FLC2, Flavin carrier protein 2, Saccharomyces cerevisiae

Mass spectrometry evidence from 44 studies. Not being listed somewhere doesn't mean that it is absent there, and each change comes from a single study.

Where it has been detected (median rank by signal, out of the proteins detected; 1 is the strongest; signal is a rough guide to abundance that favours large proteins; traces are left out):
- cultured cells | no. 1900 of 3800 (38 studies, middle half 1500 to 2200)

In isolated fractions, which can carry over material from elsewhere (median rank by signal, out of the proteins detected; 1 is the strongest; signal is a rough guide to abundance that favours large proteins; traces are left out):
- cultured cells, ER membranes, Rtn1 immunoisolation | no. 64 of 2300 (1 study)
- cultured cells, ER membranes, Elo3 immunoisolation | no. 79 of 2100 (1 study)
- cultured cells, carbonate-washed membranes | no. 350 of 2900 (1 study)
- cultured cells, 12,000 g pellet | no. 690 of 3600 (1 study)
- cultured cells, crude membranes | no. 950 of 3500 (1 study)
- cultured cells, 24,000 g pellet | no. 1000 of 3400 (1 study)
- cultured cells, 6,000 g pellet | no. 1100 of 4000 (1 study)

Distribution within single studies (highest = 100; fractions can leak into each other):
- fractions of cultured cells: carbonate-washed membranes 100, ER membranes, Rtn1 immunoisolation 94, crude membranes 41, whole 17
- fractions of cultured cells: 12,000 g pellet 100, 6,000 g pellet 77, 24,000 g pellet 57, 1,000 g pellet 48, down to 78,000 g pellet 2

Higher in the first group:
- wild-type Saccharomyces cerevisiae cells grown in SCD medium; tunicamycin (4 h) vs untreated: 3.9-fold (n=4)
- wild-type Saccharomyces cerevisiae cells grown in SCD medium; tunicamycin (4 h) vs untreated, in rpn4 deletion cells: 2.4-fold (n=4)
- Saccharomyces cerevisiae chemostat cultures at dilution rate 0.2 per hour; nitrogen limitation (C/N 50) vs carbon limitation: 1.4-fold (n=2)
- Saccharomyces cerevisiae cells; PAN3 deletion vs wild type: 1.6-fold (n=4)
- whole-cell homogenate of Saccharomyces cerevisiae (strain SSY122) cells grown in SCD medium; 2 ug/ml tunicamycin (3 h) vs untreated: 2.4-fold (n=3)

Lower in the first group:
- chromatin fraction of alpha-factor G1-arrested Saccharomyces cerevisiae cells; Zeocin vs untreated, in wild-type cells: 1.5-fold (n=3)
- Saccharomyces cerevisiae cells; 42 °C for 60 min vs 25 °C, Hsf1-depleted Msn2/4-deleted cells: 2.4-fold (n=3)
- Saccharomyces cerevisiae cells; 37 °C for 60 min vs 25 °C, Hsf1-depleted Msn2/4-deleted cells: 3-fold (n=3)
- Saccharomyces cerevisiae W303-derived yeast cells; atg13 deletion vs wild type, both under nitrogen starvation: 1.5-fold (n=3)
- Saccharomyces cerevisiae W303-derived yeast cells; atg13 pho81 double deletion vs wild type, both under nitrogen starvation: 1.7-fold (n=3)

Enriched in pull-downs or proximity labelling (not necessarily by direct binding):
- anti-GFP pull-downs from rapamycin-treated Saccharomyces cerevisiae cells; eGFP-Atg8 pull-down (wild-type Ede1) vs untagged control: quantified only in Atg8 with Ede1 (n=4)

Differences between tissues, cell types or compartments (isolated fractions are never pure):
- Saccharomyces cerevisiae cells expressing Elo3 bait grown in SCD complete medium; Elo3-isolated ER membranes vs whole cell lysate: 17-fold higher (n=3)
- Saccharomyces cerevisiae cells expressing Rtn1 bait grown in SCD complete medium; Rtn1-isolated ER membranes vs whole cell lysate: 18-fold higher (n=3)

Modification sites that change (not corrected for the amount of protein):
- S643 phosphorylation (P39719): Saccharomyces cerevisiae cells grown in SD medium; heat shock vs exponential growth, both untreated: 3.9-fold higher (n=3)
- S688 phosphorylation (P39719): Saccharomyces cerevisiae wild-type cells grown in synthetic dextrose complete medium; nitrogen starvation vs exponential growth, wild type: 1.6-fold higher (n=6)
- S689 phosphorylation (P39719): Saccharomyces cerevisiae cells grown in SD medium; 8 days of starvation vs exponential growth, both untreated: 21-fold lower (n=3)
- S689 phosphorylation (P39719): Saccharomyces cerevisiae BY4741 cells; starvation vs exponential growth: quantified only in Exponential (n=2)
- S760 phosphorylation (P39719): Saccharomyces cerevisiae wild-type cells grown in synthetic dextrose complete medium; nitrogen starvation vs exponential growth, wild type: 1.8-fold higher (n=6)
- S765 phosphorylation (P39719): Saccharomyces cerevisiae wild-type cells grown in synthetic dextrose complete medium; nitrogen starvation vs exponential growth, wild type: 1.5-fold higher (n=6)